Rattus norvegicus Target of myb1 like 2 membrane trafficking protein (Tom1l2)

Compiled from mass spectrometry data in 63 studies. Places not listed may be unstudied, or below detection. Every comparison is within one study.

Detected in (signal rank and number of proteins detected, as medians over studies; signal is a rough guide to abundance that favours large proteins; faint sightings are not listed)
cerebellar white matter: #360 of 4900 (1 study)
cerebellum molecular layer: #400 of 5100 (1 study)
visual cortex: #370 of 1900 (1 study)
trigeminal ganglion: #640 of 4800 (1 study)
spinal dorsal horn: #380 of 1700 (1 study)
medial amygdala: #740 of 4500 (1 study)
hippocampus: #760 of 4400 (9 studies, middle half 670 to 880)
neocortex: #690 of 3300 (1 study)
brain: #720 of 3300 (5 studies, 510 to 860)
medial prefrontal cortex: #830 of 4500 (1 study)
spinal cord: #1000 of 6700 (2 studies, 900 to 1200)
cerebral cortex: #960 of 3900 (1 study)
neurointermediate lobe of pituitary: #1300 of 7400 (2 studies, 860 to 1800)
nucleus accumbens: #1200 of 5900 (2 studies)
oligodendrocyte precursor cells: #930 of 3400 (1 study)
lung: #1400 of 7600 (2 studies, 1400 to 1500)
cardiac fibroblasts: #980 of 2800 (1 study)
heart: #1200 of 4300 (8 studies, middle half 1100 to 1600)
glomerulus: #1500 of 6200 (1 study)
cortical neurons: #1400 of 4700 (1 study)
frontal cortex: #1500 of 5800 (2 studies, 1100 to 2000)
urine: #970 of 1900 (1 study)
cochlea: #1000 of 2000 (1 study)
left ventricle: #1700 of 5400 (1 study)
left atrium: #1800 of 5600 (1 study)
PC12 cells: #1500 of 3700 (2 studies, 970 to 2000)
kidney: #1900 of 6200 (4 studies, 1600 to 2900)
cultured neuronal cells: #2000 of 6300 (1 study)
heart left ventricle: #1400 of 3300 (4 studies, 1200 to 2000)
INS-1 cells: #1800 of 5000 (1 study)
right ventricle: #1900 of 5300 (1 study)
right atrium: #2000 of 5700 (1 study)
INS-1E cells: #2100 of 6300 (2 studies, 1500 to 2800)
testis: #1900 of 4400 (2 studies)
bone marrow mesenchymal stromal cells: #2400 of 7300 (1 study)
cardiomyocytes: #1900 of 4200 (2 studies, 890 to 2900)
kidney tubules: #2300 of 5900 (1 study)
RCS cells: #1900 of 3400 (1 study)
skeletal muscle: #1900 of 3400 (1 study)
primitive heart tube: #3100 of 7100 (1 study)
submandibular gland: #2600 of 4700 (1 study)
liver: #3100 of 5900 (2 studies, 2400 to 3800)
heart primordium: #4600 of 7200 (1 study)

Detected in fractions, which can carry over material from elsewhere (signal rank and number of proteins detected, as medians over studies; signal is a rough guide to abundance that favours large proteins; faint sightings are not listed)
hippocampus, synaptoneurosomes: #590 of 3800 (1 study)
striatum, membranes: #710 of 2400 (1 study)
INS-1E cells, nucleus: #1900 of 9300 (1 study)
INS-1E cells, cytoplasm: #2000 of 6800 (1 study)

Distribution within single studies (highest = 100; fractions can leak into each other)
fractions of INS-1E cells: nucleus 100, cytoplasm 79, whole 57, membranes 47

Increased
3 days of differentiation vs undifferentiated myoblasts — membrane-enriched fraction of rat L6 myoblast cell line differentiated into myotubes — 1.5-fold (n=3)
7-day myotubes vs undifferentiated myoblasts — membrane-enriched fraction of rat L6 myoblast cell line differentiated into myotubes — 2.2-fold (n=3)

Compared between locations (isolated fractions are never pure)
membrane fraction vs total lysate — Rattus norvegicus INS-1E cells — 1.5-fold lower (n=3)
nucleus vs total lysate — Rattus norvegicus INS-1E cells — 1.7-fold higher (n=3)

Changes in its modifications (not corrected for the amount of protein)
S394 phosphorylation (A0A0G2K9L2): thapsigargin vs untreated — differentiated rat L6 myotubes — 2.7-fold higher (n=4)
S394 phosphorylation (A0A0G2K9L2): TPA vs untreated — differentiated rat L6 myotubes — 10-fold higher (n=3)